# Bacillus subtilis ylaN (UPF0358 protein YlaN) [O07638]

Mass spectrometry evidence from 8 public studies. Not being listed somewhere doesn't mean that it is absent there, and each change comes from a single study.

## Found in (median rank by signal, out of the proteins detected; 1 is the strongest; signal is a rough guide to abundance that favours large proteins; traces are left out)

cultured cells	no. 580 of 1700 (6 studies, 290 to 1500)
spores and germinating cells	no. 550 of 1500 (1 study)
pellicle biofilm	no. 980 of 2500 (1 study)

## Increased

3% ethanol (60 min) vs untreated [Bacillus subtilis PY79 wild-type cells]: 1.6× (n=3)
3% ethanol (60 min) vs untreated, in stressosome deletion strain [Bacillus subtilis PY79 cells with clean deletion of rsbRA-rsbS and all other stressosome components]: 2.6× (n=3)
3% ethanol (60 min) vs untreated, in rsbRA/rsbS stop-codon strain [Bacillus subtilis PY79 cells with stop codons in rsbRA and rsbS and deletion of other stressosome components]: 1.9× (n=3)

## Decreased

75 g/L surfactin (10 min) vs untreated [Bacillus subtilis strain 168 (KM0) cells grown in mineral salt medium]: 1.5× (n=3)